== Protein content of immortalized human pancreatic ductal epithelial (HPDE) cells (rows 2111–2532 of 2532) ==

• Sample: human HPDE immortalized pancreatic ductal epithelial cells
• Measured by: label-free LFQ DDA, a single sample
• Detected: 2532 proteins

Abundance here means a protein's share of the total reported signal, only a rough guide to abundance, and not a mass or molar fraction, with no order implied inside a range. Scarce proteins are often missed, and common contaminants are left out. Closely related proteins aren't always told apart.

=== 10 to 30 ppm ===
• AAMP
• AARS2
• ABCF3
• ABI1
• ACOX1
• ACTR1B
• ADAM9
• AFAP1L2
• AFG2A
• ALKBH5
• ANAPC7
• APPL1
• ARHGEF10
• ARIH1
• ARL1
• ARMC1
• ASL
• ATP2C1
• BABAM2
• BCL2L1
• BCL2L13
• BCS1L
• BRD4
• BRK1
• CASP1
• CASP4
• CCNK
• CDC16
• CDC34
• CDC73
• CDK5RAP3
• CEP170B
• CMC4
• CMTR1
• CNOT9
• COIL
• COPS7B
• CORO1A
• CPD
• CPSF1
• CPSF2
• CRNKL1
• CSNK1D
• CSTF3
• DCUN1D1
• DCXR
• DDI2
• DDRGK1
• DDX52
• DERA
• DHPS
• DHX16
• DIMT1
• DLGAP4
• DNAJB6
• DNAJC10
• DNTTIP2
• DOCK7
• DRG2
• EFEMP1
• EHD2
• EIF2B4
• ELP3
• EPN1
• ERC1
• EXOC1
• EXOC4
• EXOC5
• EXOSC10
• FAM98A
• FAR1
• FHOD1
• FKBP15
• FLOT1
• FLOT2
• GINS4
• GIT1
• GMPPA
• GNL2
• GSK3A
• GTF3C4
• HCCS
• HDDC2
• HOOK1
• HP1BP3
• ICAM1
• IFIT2
• IFIT5
• IMPA1
• IPO11
• ISY1
• ITGAV
• KIF2A
• KIF2C
• KYAT3
• LARP7
• LLPH
• LSR
• LUC7L
• MAP2K3
• MAP3K7
• MARCKSL1
• MBOAT7
• MED29
• METTL2B
• METTL5
• MGAT1
• MLEC
• MLST8
• MME
• MNAT1
• MOV10
• MRPL16
• MRPL24
• MRPL44
• MRPL47
• MRPL58
• MRPS17
• MTMR1
• MYO1D
• NAA25
• NACC1
• NCDN
• NDE1
• NDUFA12
• NDUFS8
• NEDD4
• NEDD4L
• NEK6
• NFKB2
• NFXL1
• NHERF1
• NHSL3
• NOL9
• NT5DC2
• NUBP1
• NUP188
• NUP85
• OSBPL3
• OSBPL9
• OSGEP
• OVCA2
• PAF1
• PCID2
• PCYT2
• PDCD4
• PDP1
• PEF1
• PEG10
• PIH1D1
• PIK3R4
• PLEKHA1
• PMVK
• PNO1
• POLD1
• POLDIP3
• POLE3
• POLR1A
• POLR1D
• POLR2C
• PPCS
• PPFIA1
• PPM1F
• PPP1R2/PPP1R2B
• PPP2R5C
• PPP2R5E
• PPP4R3A
• PRCC
• PRKD2
• PRPF31
• PTK7
• PTTG1IP
• PUM1
• PURA
• PUS1
• RAB4A
• RAB5B
• RABL6
• RACGAP1
• RAD23A
• RAI14
• RAP2B/RAP2A
• RASAL2
• RBBP5
• RBM22
• RBM26
• RBX1
• RCL1
• REXO4
• RHOT2
• RIN1
• RMDN1
• RNMT
• ROCK1
• ROCK2
• RPIA
• RPS6KA3
• RRP8
• RRP9
• RSU1
• RTCA
• RTF1
• SAAL1
• SAP30BP
• SARS2
• SCYL2
• SELENOF
• SENP3
• SETD2
• SH3GLB2
• SHC1
• SKIC2
• SKIC3
• SLC25A4
• SLC30A7
• SMARCAD1
• SMG8
• SMN1
• SRFBP1
• SRP19
• SS18
• STAM2
• STK10
• STK3
• STK4
• STRN4
• STT3B
• STXBP2
• STXBP3
• SUCLG2
• SUPT4H1
• SYMPK
• SYNJ2BP
• TANC1
• TBCE
• TFB2M
• TGOLN2
• TMX2
• TP53I3
• TPBG
• TRAF2
• TRAFD1
• TRIM33
• TRIM56
• TRMT5
• TRMT61A
• TSG101
• TSPAN8
• TSTD1
• TTC9C
• UBA5
• UBE2O
• UBQLN2
• UBR7
• UQCC1
• UQCR10
• URI1
• USP47
• UTP15
• VAV2
• VPS26B
• VPS28
• WASHC5
• WDR3
• WDR33
• WNK1
• WRNIP1
• WTAP
• XRCC4
• YTHDC1
• YTHDF1
• ZFAND5
• ZPR1

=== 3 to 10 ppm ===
• ABRAXAS2
• ADA
• AK6
• AMIGO2
• ANKHD1
• ARAP1
• ARMC6
• ASS1
• AVEN
• BAK1
• BNIP2
• CCDC51
• CDC42BPB
• CDK12
• CDK9
• CFAP298
• CHAMP1
• CHD1
• CHMP2B
• CNOT7
• CUX1
• CWC22
• CYP2S1
• DAPK3/DAPK2
• DDX49
• DEF6
• DHX29
• DNAJC11
• DOCK1
• DPH5
• EMC1
• EPHX1
• ERCC2
• ERF
• ESYT2
• EXD2
• FASTKD2
• FBXL18
• FOCAD
• FPGS
• GABPA
• GLMN
• GTF2F1
• GTPBP10
• HELLS
• HERC4
• ICMT
• ITPR3
• JUNB
• KIAA2013
• KIF1B
• KNOP1
• KRAS
• LGALSL
• LGMN
• LLGL1
• LRRC1
• MAN2B1
• MICAL3
• MRPL20
• MRPL52
• MSMO1
• MTA1
• MTOR
• NAA30
• NAA35
• NCOR1
• NFYA
• NMNAT1
• NOL10
• NOP9
• NRBP1
• NSUN5
• NUDCD3
• NUDT15
• NUDT3
• OARD1
• ORC5
• PAK1
• PHLDA1
• PIK3C3
• PINX1
• PITRM1
• PPIL2
• PRSS23
• PTPN14
• PTPN2
• RABIF
• REPS1
• RINT1
• RNF113A
• RPP40
• RRP7A
• RWDD1
• SAMD9
• SCAF11
• SCOC
• SCRIB
• SEC24A
• SH3PXD2A
• SIN3A
• SLAIN2
• SLC12A2
• SLC35F6
• SLC39A6
• SMURF2
• SP1
• SPC25
• SSU72
• STK38
• TELO2
• THOC2
• TTI1
• TTPAL
• UCKL1
• USP22/USP27X
• UTP3
• VPS16
• VPS45
• XAB2
• ZC3H13
• ZFP36L1
• ZNF24
• ZNF385A
• ZNF787

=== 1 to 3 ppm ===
• AURKB
• CCNH
• CDK16/CDK18
• CHD2
• CMTR2
• FASTKD5
• GPN3
• HAUS4
• HERC2
• INTS4
• MDP1
• MKNK1
• MORC2
• MRPS14
• NRG1
• PAK1IP1
• PIK3C2A
• PISD
• PLA2G4B/JMJD7
• POGZ
• SAP130
• TRAPPC8
• VPS18

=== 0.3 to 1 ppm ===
• HAUS3